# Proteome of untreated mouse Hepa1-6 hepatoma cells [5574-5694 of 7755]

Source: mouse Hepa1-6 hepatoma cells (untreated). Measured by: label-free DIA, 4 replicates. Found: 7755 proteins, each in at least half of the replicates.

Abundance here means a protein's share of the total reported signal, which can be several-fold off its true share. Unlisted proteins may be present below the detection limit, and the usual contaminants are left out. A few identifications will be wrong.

{"rank": 5574, "symbol": "Setd1a", "accession": "E9PYH6", "amount (ppm)": 7}
{"rank": 5575, "symbol": "Pdp1", "accession": "Q3UV70", "amount (ppm)": 7}
{"rank": 5576, "symbol": "Plekhm3", "accession": "Q8BM47", "amount (ppm)": 7}
{"rank": 5577, "symbol": "Tdp2", "accession": "Q9JJX7", "amount (ppm)": 7}
{"rank": 5578, "symbol": "Cdr2l", "accession": "A2A6T1", "amount (ppm)": 7}
{"rank": 5579, "symbol": "Mzt1", "accession": "Q8BUR9", "amount (ppm)": 7}
{"rank": 5580, "symbol": "Ehmt1", "accession": "Q5DW34", "amount (ppm)": 6.9}
{"rank": 5581, "symbol": "Taf5l", "accession": "Q91WQ5", "amount (ppm)": 6.9}
{"rank": 5582, "symbol": "Ttf2", "accession": "Q5NC05", "amount (ppm)": 6.9}
{"rank": 5583, "symbol": "Tgfbrap1", "accession": "Q3UR70", "amount (ppm)": 6.9}
{"rank": 5584, "symbol": "Bcl7b", "accession": "Q921K9", "amount (ppm)": 6.9}
{"rank": 5585, "symbol": "Cant1", "accession": "Q8VCF1", "amount (ppm)": 6.9}
{"rank": 5586, "symbol": "Mex3d", "accession": "Q3UE17", "amount (ppm)": 6.9}
{"rank": 5587, "symbol": "Sufu", "accession": "Q9Z0P7", "amount (ppm)": 6.9}
{"rank": 5588, "symbol": "Ajuba", "accession": "Q91XC0", "amount (ppm)": 6.8}
{"rank": 5589, "symbol": "Trappc1", "accession": "Q5NCF2", "amount (ppm)": 6.8}
{"rank": 5590, "symbol": "Dstyk", "accession": "Q6XUX1", "amount (ppm)": 6.8}
{"rank": 5591, "symbol": "Reep3", "accession": "Q99KK1", "amount (ppm)": 6.8}
{"rank": 5592, "symbol": "Helb", "accession": "Q6NVF4", "amount (ppm)": 6.8}
{"rank": 5593, "symbol": "Simc1", "accession": "E9Q6E9", "amount (ppm)": 6.8}
{"rank": 5594, "symbol": "Edrf1", "accession": "Q6GQV7", "amount (ppm)": 6.8}
{"rank": 5595, "symbol": "Crls1", "accession": "Q80ZM8", "amount (ppm)": 6.8}
{"rank": 5596, "symbol": "Ears2", "accession": "Q9CXJ1", "amount (ppm)": 6.8}
{"rank": 5597, "symbol": "Prex2", "accession": "Q3LAC4", "amount (ppm)": 6.8}
{"rank": 5598, "symbol": "Wdr45", "accession": "Q91VM3", "amount (ppm)": 6.8}
{"rank": 5599, "symbol": "Tubgcp4", "accession": "Q9D4F8", "amount (ppm)": 6.8}
{"rank": 5600, "symbol": "Katnbl1", "accession": "Q9CWJ3", "amount (ppm)": 6.8}
{"rank": 5601, "symbol": "Dpcd", "accession": "Q8BPA8", "amount (ppm)": 6.8}
{"rank": 5602, "symbol": "Bloc1s2", "accession": "Q9CWG9", "amount (ppm)": 6.8}
{"rank": 5603, "symbol": "Actr5", "accession": "Q80US4", "amount (ppm)": 6.8}
{"rank": 5604, "symbol": "Galnt12", "accession": "Q8BGT9", "amount (ppm)": 6.8}
{"rank": 5605, "symbol": "Nelfb", "accession": "Q8C4Y3", "amount (ppm)": 6.8}
{"rank": 5606, "symbol": "Zfp36l1", "accession": "P23950", "amount (ppm)": 6.8}
{"rank": 5607, "symbol": "Trit1", "accession": "Q80UN9", "amount (ppm)": 6.8}
{"rank": 5608, "symbol": "Med9", "accession": "Q8VCS6", "amount (ppm)": 6.7}
{"rank": 5609, "symbol": "Slc35e1", "accession": "Q8CD26", "amount (ppm)": 6.7}
{"rank": 5610, "symbol": "Map3k4", "accession": "O08648", "amount (ppm)": 6.7}
{"rank": 5611, "symbol": "Klhdc3", "accession": "Q8VEM9", "amount (ppm)": 6.7}
{"rank": 5612, "symbol": "Dnajc21", "accession": "E9Q8D0", "amount (ppm)": 6.7}
{"rank": 5613, "symbol": "Tor4a", "accession": "Q8BH02", "amount (ppm)": 6.7}
{"rank": 5614, "symbol": "Dcaf5", "accession": "Q80T85", "amount (ppm)": 6.7}
{"rank": 5615, "symbol": "Lsm10", "accession": "Q8QZX5", "amount (ppm)": 6.7}
{"rank": 5616, "symbol": "Vsig1", "accession": "Q9D2J4", "amount (ppm)": 6.7}
{"rank": 5617, "symbol": "Hint3", "accession": "Q9CPS6", "amount (ppm)": 6.7}
{"rank": 5618, "symbol": "Ndor1", "accession": "A2AI05", "amount (ppm)": 6.7}
{"rank": 5619, "symbol": "Tnfsf4", "accession": "P43488", "amount (ppm)": 6.7}
{"rank": 5620, "symbol": "Srpk2", "accession": "O54781", "amount (ppm)": 6.7}
{"rank": 5621, "symbol": "Use1", "accession": "Q9CQ56", "amount (ppm)": 6.7}
{"rank": 5622, "symbol": "Katna1", "accession": "Q9WV86", "amount (ppm)": 6.7}
{"rank": 5623, "symbol": "Txnrd2", "accession": "Q9JLT4", "amount (ppm)": 6.6}
{"rank": 5624, "symbol": "Znf687", "accession": "Q9D2D7", "amount (ppm)": 6.6}
{"rank": 5625, "symbol": "Dhrsx", "accession": "Q8VBZ0", "amount (ppm)": 6.6}
{"rank": 5626, "symbol": "Cmpk2", "accession": "Q3U5Q7", "amount (ppm)": 6.6}
{"rank": 5627, "symbol": "Ap3s2", "accession": "Q8BSZ2", "amount (ppm)": 6.6}
{"rank": 5628, "symbol": "Cinp", "accession": "Q9D0V8", "amount (ppm)": 6.6}
{"rank": 5629, "symbol": "Mrpl34", "accession": "Q99N91", "amount (ppm)": 6.6}
{"rank": 5630, "symbol": "Pom121", "accession": "Q8K3Z9", "amount (ppm)": 6.6}
{"rank": 5631, "symbol": "Rnf25", "accession": "Q9QZR0", "amount (ppm)": 6.6}
{"rank": 5632, "symbol": "Timeless", "accession": "Q9R1X4", "amount (ppm)": 6.6}
{"rank": 5633, "symbol": "Adamts4", "accession": "Q8BNJ2", "amount (ppm)": 6.6}
{"rank": 5634, "symbol": "Spc25", "accession": "Q3UA16", "amount (ppm)": 6.6}
{"rank": 5635, "symbol": "Dhrs3", "accession": "O88876", "amount (ppm)": 6.6}
{"rank": 5636, "symbol": "Mtnd5", "accession": "P03921", "amount (ppm)": 6.6}
{"rank": 5637, "symbol": "Sgo2a", "accession": "Q7TSY8", "amount (ppm)": 6.5}
{"rank": 5638, "symbol": "Ap5z1", "accession": "Q3U829", "amount (ppm)": 6.5}
{"rank": 5639, "symbol": "Taf1a", "accession": "P97357", "amount (ppm)": 6.5}
{"rank": 5640, "symbol": "Ptpn21", "accession": "Q62136", "amount (ppm)": 6.5}
{"rank": 5641, "symbol": "Rhou", "accession": "Q9EQT3", "amount (ppm)": 6.5}
{"rank": 5642, "symbol": "Papss2", "accession": "O88428", "amount (ppm)": 6.5}
{"rank": 5643, "symbol": "Thnsl1", "accession": "Q8BH55", "amount (ppm)": 6.5}
{"rank": 5644, "symbol": "Dusp1", "accession": "P28563", "amount (ppm)": 6.5}
{"rank": 5645, "symbol": "Lrrc8a", "accession": "Q80WG5", "amount (ppm)": 6.5}
{"rank": 5646, "symbol": "Smad3", "accession": "Q8BUN5", "amount (ppm)": 6.5}
{"rank": 5647, "symbol": "Cdk12", "accession": "Q14AX6", "amount (ppm)": 6.4}
{"rank": 5648, "symbol": "Agfg2", "accession": "Q80WC7", "amount (ppm)": 6.4}
{"rank": 5649, "symbol": "Avl9", "accession": "Q80U56", "amount (ppm)": 6.4}
{"rank": 5650, "symbol": "Borcs8", "accession": "Q9D6Y4", "amount (ppm)": 6.4}
{"rank": 5651, "symbol": "Prrc2b", "accession": "Q7TPM1", "amount (ppm)": 6.4}
{"rank": 5652, "symbol": "Egln1", "accession": "Q91YE3", "amount (ppm)": 6.4}
{"rank": 5653, "symbol": "Mpzl1", "accession": "Q3TEW6", "amount (ppm)": 6.4}
{"rank": 5654, "symbol": "Xiap", "accession": "Q60989", "amount (ppm)": 6.4}
{"rank": 5655, "symbol": "Osbpl10", "accession": "S4R1M9", "amount (ppm)": 6.4}
{"rank": 5656, "symbol": "Ino80", "accession": "Q6ZPV2", "amount (ppm)": 6.4}
{"rank": 5657, "symbol": "Usp36", "accession": "B1AQJ2", "amount (ppm)": 6.4}
{"rank": 5658, "symbol": "Ndufaf3", "accession": "Q9JKL4", "amount (ppm)": 6.4}
{"rank": 5659, "symbol": "Brd1", "accession": "G5E8P1", "amount (ppm)": 6.4}
{"rank": 5660, "symbol": "Tbc1d10a", "accession": "P58802", "amount (ppm)": 6.4}
{"rank": 5661, "symbol": "Mocs2", "accession": "Q9Z223", "amount (ppm)": 6.4}
{"rank": 5662, "symbol": "Micu3", "accession": "Q9CTY5", "amount (ppm)": 6.4}
{"rank": 5663, "symbol": "Dguok", "accession": "Q9QX60", "amount (ppm)": 6.4}
{"rank": 5664, "symbol": "Pilrb2", "accession": "Q2YFS1", "amount (ppm)": 6.4}
{"rank": 5665, "symbol": "Man2b1", "accession": "O09159", "amount (ppm)": 6.4}
{"rank": 5666, "symbol": "Kif16b", "accession": "B1AVY7", "amount (ppm)": 6.4}
{"rank": 5667, "symbol": "Rmi1", "accession": "Q9D4G9", "amount (ppm)": 6.4}
{"rank": 5668, "symbol": "Procr", "accession": "Q64695", "amount (ppm)": 6.4}
{"rank": 5669, "symbol": "Fgd3", "accession": "O88842", "amount (ppm)": 6.3}
{"rank": 5670, "symbol": "Q5XFZ0", "accession": "Q5XFZ0", "amount (ppm)": 6.3}
{"rank": 5671, "symbol": "Ppp1r16a", "accession": "Q923M0", "amount (ppm)": 6.3}
{"rank": 5672, "symbol": "Tarbp2", "accession": "P97473", "amount (ppm)": 6.3}
{"rank": 5673, "symbol": "Dppa2", "accession": "Q9CWH0", "amount (ppm)": 6.3}
{"rank": 5674, "symbol": "Ubp1", "accession": "Q811S7", "amount (ppm)": 6.3}
{"rank": 5675, "symbol": "Slc30a5", "accession": "Q8R4H9", "amount (ppm)": 6.3}
{"rank": 5676, "symbol": "Tpgs1", "accession": "Q99MS8", "amount (ppm)": 6.3}
{"rank": 5677, "symbol": "Clk1", "accession": "P22518", "amount (ppm)": 6.3}
{"rank": 5678, "symbol": "Utp14b", "accession": "Q6EJB6", "amount (ppm)": 6.3}
{"rank": 5679, "symbol": "Ifih1", "accession": "Q8R5F7", "amount (ppm)": 6.3}
{"rank": 5680, "symbol": "Mbtps1", "accession": "Q9WTZ2", "amount (ppm)": 6.3}
{"rank": 5681, "symbol": "Taf9", "accession": "Q8VI33", "amount (ppm)": 6.3}
{"rank": 5682, "symbol": "Pomgnt1", "accession": "Q91X88", "amount (ppm)": 6.3}
{"rank": 5683, "symbol": "Grk6", "accession": "O70293", "amount (ppm)": 6.3}
{"rank": 5684, "symbol": "Tmem186", "accession": "Q9CR76", "amount (ppm)": 6.3}
{"rank": 5685, "symbol": "Fam118a", "accession": "Q91YN1", "amount (ppm)": 6.3}
{"rank": 5686, "symbol": "Akap12", "accession": "Q9WTQ5", "amount (ppm)": 6.3}
{"rank": 5687, "symbol": "Tmem131", "accession": "O70472", "amount (ppm)": 6.3}
{"rank": 5688, "symbol": "Erlec1", "accession": "Q8VEH8", "amount (ppm)": 6.3}
{"rank": 5689, "symbol": "Dgkd", "accession": "E9PUQ8", "amount (ppm)": 6.3}
{"rank": 5690, "symbol": "Cbx8", "accession": "Q9QXV1", "amount (ppm)": 6.3}
{"rank": 5691, "symbol": "Epb41l4b", "accession": "Q9JMC8", "amount (ppm)": 6.3}
{"rank": 5692, "symbol": "Mfap3", "accession": "Q922T2", "amount (ppm)": 6.2}
{"rank": 5693, "symbol": "Acad11", "accession": "Q80XL6", "amount (ppm)": 6.2}
{"rank": 5694, "symbol": "Fer", "accession": "P70451", "amount (ppm)": 6.2}